Title: Mus musculus Cnot10 CCR4-NOT transcription complex subunit 10 [Q8BH15]

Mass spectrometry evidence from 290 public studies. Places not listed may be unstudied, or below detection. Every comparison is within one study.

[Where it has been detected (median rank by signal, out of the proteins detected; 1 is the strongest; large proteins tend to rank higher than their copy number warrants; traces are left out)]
* ML-1 cells | #860 of 7000 (1 study)
* NSC-34 cells | #1100 of 6300 (1 study)
* lymph node T cells | #1400 of 7000 (1 study)
* embryo head | #1600 of 7400 (1 study)
* MH22a cells | #1500 of 6300 (1 study)
* γδT17 cells | #1500 of 6100 (1 study)
* mini-oocytes | #1500 of 6000 (1 study)
* immortalized macrophages | #1400 of 4900 (1 study)
* blood progenitor cells | #1900 of 8300 (1 study)
* embryonic cerebral cortex | #1700 of 6200 (2 studies, 980 to 2400)
* neuroblastoma tumor | #2000 of 8200 (2 studies, 1400 to 2600)
* E0771 cells | #1800 of 6000 (1 study)
* inhibitory forebrain neurons | #1400 of 3800 (1 study)
* activated B cells | #2100 of 7800 (2 studies, 1900 to 2300)
* B16-F10 cells | #2100 of 7400 (1 study)
* oocytes | #1500 of 3700 (3 studies, 1200 to 2700)
* Th2 cells | #2100 of 7200 (2 studies, 1800 to 2400)
* cortex | #2000 of 6700 (1 study)
* B cells | #2000 of 6800 (2 studies, 910 to 3100)
* gastruloids | #1800 of 5000 (1 study)
* cardiac outflow tract | #2000 of 6200 (1 study)
* splenic red pulp macrophages | #2100 of 6400 (1 study)
* thymus | #2400 of 7900 (2 studies, 2200 to 2500)
* spermatocytes | #2200 of 7000 (1 study)
* fetal liver HSPCs | #1600 of 3800 (1 study)
* muscle stem cells | #2300 of 6900 (1 study)
* N9 microglia | #2200 of 6300 (1 study)
* anterior presomitic mesoderm | #2400 of 7500 (1 study)
* full-grown oocytes | #1700 of 3800 (2 studies, 1700 to 1800)
* podocytes | #2400 of 7400 (1 study)
* embryonic stem cells | #2000 of 5000 (25 studies, middle half 1700 to 2300)
* MutuDC cells | #2300 of 6400 (1 study)
* somites | #2500 of 7500 (1 study)
* round spermatids | #2300 of 6100 (2 studies, 2100 to 2400)
* spermatogonia | #2300 of 5900 (2 studies, 2100 to 2500)
* head | #2300 of 5800 (1 study)
* Neuro-2a cells | #2600 of 7200 (2 studies, 2300 to 2800)
* activated splenocytes | #2200 of 5000 (1 study)
* posterior presomitic mesoderm | #2600 of 7400 (1 study)
* right ventricle | #2200 of 4900 (1 study)
* reticulocytes | #1400 of 2000 (1 study)
* testis | #2700 of 7200 (5 studies, 140 to 4600)
* glomeruli | #3100 of 9700 (1 study)
* cortical astrocytes | #2500 of 6500 (1 study)
* retinal progenitor cells | #2200 of 4700 (1 study)
* pancreatic epithelial cells | #2300 of 5400 (1 study)
* subcutaneous adipose tissue | #3000 of 8700 (1 study)
* visceral adipose tissue | #3100 of 8700 (1 study)
* neocortex | #2400 of 5100 (1 study)
* LLC cells | #2500 of 5500 (1 study)
* embryo | #2500 of 5400 (2 studies, 2100 to 2900)
* embryonic fibroblasts | #2700 of 6600 (16 studies, middle half 2300 to 3500)
* hippocampus | #2800 of 6800 (9 studies, middle half 2600 to 4000)
* nucleus accumbens | #2500 of 5400 (1 study)
* Ba/F3 cells | #2500 of 5300 (2 studies, 2300 to 2800)
* CD8+ T cells | #2900 of 6800 (10 studies, middle half 2600 to 3100)
* cortical neurons | #2600 of 5800 (6 studies, 1800 to 3400)
* midbrain | #2500 of 5100 (1 study)
* MII oocytes | #2600 of 5200 (2 studies, 1600 to 3600)
* late 1-cell embryo | #2600 of 5200 (2 studies, 1800 to 3400)
* ovary | #3000 of 6900 (2 studies, 2300 to 3600)
* cytotoxic T cells | #2900 of 6600 (5 studies, 2300 to 3300)
* lung adenocarcinoma cells | #2700 of 5500 (1 study)
* colon | #3400 of 8800 (3 studies, 3200 to 3600)
* CGR8 cells | #2800 of 6000 (1 study)
* cortical neurons (Mus musculus with West Nile virus) | #2500 of 4800 (1 study)
* forebrain excitatory neurons | #2500 of 4700 (1 study)
* adipose tissue | #3000 of 6500 (1 study)
* late 2-cell embryo | #2700 of 5200 (2 studies, 1900 to 3500)
* lineage-negative bone marrow cells | #2300 of 4000 (1 study)
* spleen B cells | #2900 of 5900 (2 studies)
* gastric epithelial cells | #2500 of 4400 (1 study)
* bone marrow monocytes | #2400 of 4100 (1 study)
* LM3 cells | #2900 of 5800 (1 study)
* colon epithelial cells | #3200 of 7300 (2 studies)
* lung fibroblasts | #3200 of 7100 (1 study)
* striatum | #3100 of 6500 (3 studies, 2300 to 4300)
* bone marrow pro/pre-B cells | #2500 of 4200 (1 study)
* preMegE bone marrow progenitors | #2500 of 4200 (1 study)
* spinal cord stem cell cultures | #3400 of 7700 (1 study)
* cardiomyocytes | #2900 of 5800 (2 studies, 1800 to 4000)
* pluripotent stem cells | #3200 of 7000 (1 study)
* Pfa1 cells | #2500 of 4100 (1 study)
* preCFU-E bone marrow progenitors | #2600 of 4400 (1 study)
* T cells | #3300 of 6800 (2 studies, 2700 to 3800)
* bone marrow-derived macrophages | #3200 of 6400 (4 studies, 2900 to 4100)
* fibroblasts | #3200 of 6400 (2 studies, 2700 to 3700)
* activated CD4+ T cells | #2800 of 4800 (1 study)
* preosteoclasts | #3000 of 5600 (1 study)
* BV-2 cells | #3200 of 6200 (3 studies, 1800 to 4100)
* retina | #3300 of 6700 (4 studies, 2100 to 4300)
* NIH-3T3 cells | #3100 of 5700 (5 studies, 1900 to 3900)
* liver | #3400 of 6800 (23 studies, middle half 2900 to 4000)
* AML cells | #3100 of 5600 (1 study)
* natural killer cells | #2800 of 4600 (1 study)
* brown adipose tissue | #3200 of 6000 (3 studies, 2700 to 3700)
* hepatocytes | #3600 of 7700 (2 studies, 3000 to 4200)
* blood myeloid cells | #3200 of 6000 (1 study)
* B16 cells | #3200 of 5600 (1 study)
* hematopoietic progenitor cells | #3400 of 6600 (1 study)
* peritoneal mast cells | #2900 of 4700 (1 study)
* spinal cord macrophages | #3900 of 8400 (1 study)
* CD4+ T cells | #3600 of 7100 (7 studies, 2700 to 4300)
* kidney glomerulus | #4100 of 8800 (1 study)
* C2C12 cells | #3700 of 7200 (1 study)
* peritoneal exudate cells | #3000 of 4700 (1 study)
* BMA3.1A7 cells | #3300 of 5500 (1 study)
* pancreatic cancer cells | #3800 of 7100 (1 study)
* spleen | #4100 of 8200 (6 studies, 3100 to 4700)
* lung | #4100 of 8200 (6 studies, 2900 to 4900)
* pancreas | #3900 of 7400 (2 studies, 3400 to 4400)
* cancer-associated fibroblasts | #3400 of 5500 (1 study)
* cultured microglia | #3800 of 7000 (1 study)
* cerebellum | #3800 of 6700 (4 studies, 3000 to 4000)
* primary neurons | #4400 of 9200 (1 study)
* bone marrow | #4000 of 7600 (2 studies, 3900 to 4100)
* primary myoblasts | #3600 of 6000 (1 study)
* bone marrow inflammatory monocytes | #3800 of 6700 (1 study)
* Hoxb8 progenitor cells | #3200 of 4800 (1 study)
* mIMCD-3 cells | #3300 of 5100 (2 studies, 3000 to 3600)
* intestine | #4100 of 7800 (2 studies, 3000 to 5200)
* tenocytes | #3700 of 6200 (1 study)
* forebrain | #4100 of 7600 (1 study)
* pancreatic islets | #4300 of 8500 (2 studies, 4200 to 4500)
* Hoxb8-derived macrophages | #3400 of 5100 (2 studies, 2800 to 4000)
* microglia | #4100 of 7400 (3 studies, 3300 to 4600)
* IMG microglial cells | #4200 of 7700 (2 studies, 4100 to 4300)
* kidney | #4100 of 7100 (8 studies, middle half 3500 to 4500)
* MEF cells | #3500 of 5100 (1 study)
* pericytes | #3500 of 5000 (1 study)
* prefrontal cortex | #3900 of 6300 (2 studies, 3300 to 4400)
* heart | #3800 of 6200 (4 studies, 3000 to 4200)
* thalamus | #4600 of 8800 (1 study)
* colon epithelium (Mus musculus with Citrobacter rodentium) | #3900 of 6300 (1 study)
* immortalized bone marrow-derived macrophages | #4000 of 6300 (1 study)
* bEnd.3 cells | #3700 of 5600 (1 study)
* hepatoma cells | #4600 of 8600 (1 study)
* small cell lung cancer cells | #3800 of 5700 (1 study)
* J774A.1 cells | #3900 of 5900 (1 study)
* RAW264.7 cells | #3900 of 5700 (2 studies, 3500 to 4200)
* brain | #4500 of 7600 (9 studies, middle half 3900 to 4700)
* cerebral cortex | #4300 of 7000 (5 studies, 3300 to 4800)
* liver sinusoidal endothelial cells | #4200 of 6500 (1 study)
* ileum | #4000 of 6100 (1 study)
* hippocampal neurons | #4500 of 7300 (2 studies, 3800 to 5100)
* hypothalamus | #4400 of 7100 (2 studies)
* intestinal epithelial cells | #4500 of 7300 (1 study)
* thoracic aorta | #4700 of 7900 (1 study)
* Hepa 1-6 cells | #4700 of 7800 (1 study)
* skeletal muscle | #4600 of 7500 (2 studies, 4500 to 4700)
* distal colon | #4100 of 6000 (1 study)
* mast cells | #4400 of 6600 (1 study)
* diaphragm | #4200 of 6100 (1 study)
* brain endothelial cells | #4600 of 7200 (1 study)
* peritoneal macrophages | #4500 of 6800 (1 study)
* gonadal white adipocytes | #4800 of 7600 (1 study)
* kidney tubules | #4500 of 6600 (1 study)
* dorsal root ganglion | #4900 of 7900 (3 studies, 3400 to 5200)
* spinal cord | #4600 of 6900 (1 study)
* paw skin | #4700 of 6900 (2 studies, 4500 to 4900)

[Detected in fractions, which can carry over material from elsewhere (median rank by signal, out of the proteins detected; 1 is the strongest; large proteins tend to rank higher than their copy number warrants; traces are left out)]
* brain microvessels, microvascular fragments | #2600 of 9100 (1 study)

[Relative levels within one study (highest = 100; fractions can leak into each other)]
* fractions of neural stem cells: cytosol 100, whole 85, nucleus 48

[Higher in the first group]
* CD8+ T cells from wild-type mice; CD3/CD28 stimulation for 48 h vs not stimulated, Foxk1 knockout: 1.5x (n=4)
* NP-40 soluble fraction of left ventricles of 14-17 week old mice; Rbm20 R636Q knock-in vs wild type: 1.4x (n=6)
* mouse NIH/3T3 fibroblasts; cycloheximide vs control: 1.7x (n=4)
* sorted blood reticulocytes of mice; Maea conditional knockout vs wild type: 1.4x (n=3)
* sorted blood reticulocytes of mice; Ube2h conditional knockout vs wild type: 1.6x (n=3)
* sorted blood reticulocytes of mice; Ube2h conditional knockout (Vav1-Cre) vs wild type: 1.5x (n=3)
* sorted blood reticulocytes of mice; Maea conditional knockout (Vav1-Cre) vs wild type: 1.7x (n=2)

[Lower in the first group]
* CD8 T cells from spleen of mice; Ant2 knockout vs wild type: quantified only in Wild type (n=5)
* mouse embryonic fibroblasts and early iPSC colonies during reprogramming with Yamanaka factors; CYLD-deficient vs wild-type, day 3 of reprogramming: 1.7x (n=3)
* mouse embryonic fibroblasts and early iPSC colonies during reprogramming with Yamanaka factors; CYLD-deficient vs wild-type, day 4 of reprogramming: 1.9x (n=3)
* immortalized mouse macrophages (wild type); LPS (6 h) vs untreated: 1.9x (n=3)
* immortalized mouse macrophages with CRISPR MARCKS knockout; LPS (6 h) vs untreated, in MARCKS knockout cells: 2.3x (n=3)
* immortalized mouse macrophages with CRISPR MARCKS knockout; LPS (24 h) vs untreated, in MARCKS knockout cells: 2.5x (n=3)

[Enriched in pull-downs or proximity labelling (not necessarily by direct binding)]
* anti-FLAG pull-downs from Eif4a2-knockout mouse embryonic stem cells; FLAG-Eif4a2 isoform 1 pull-down vs empty FLAG vector: quantified only in Eif4a2 iso1 (n=3)
* anti-FLAG pull-downs from Eif4a2-knockout mouse embryonic stem cells; FLAG-Eif4a2 PTC pull-down vs empty FLAG vector: quantified only in Eif4a2 PTC (n=3)
* streptavidin pull-downs of biotinylated proteins from mouse RAW264.7 macrophage cells expressing TurboID; TurboID-TTP pull-down vs TurboID alone, both after LPS for 4 h: 5.7x (n=3)
* streptavidin pull-downs of biotinylated proteins from mouse RAW264.7 macrophage cells expressing TurboID; TurboID-TTP pull-down vs TurboID alone, both after epoxomicin for 4 h: 3x (n=3)

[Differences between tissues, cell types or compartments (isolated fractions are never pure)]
* Mus musculus nuclear extract; kidney vs liver, ZT7: 1.8x lower (n=3)
* mouse neural stem cells; nucleus vs whole cell input: 1.6x lower (n=4)
* mouse neural stem cells; nucleus vs cytosol: 1.9x lower (n=4)

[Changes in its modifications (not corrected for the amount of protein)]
* Y226 phosphotyrosine (Q8BH15): mouse NMuMG mammary epithelial cells stably expressing the indicated construct; Fgfr2 lacking exon 18 vs full-length Fgfr2: 2x lower (n=3)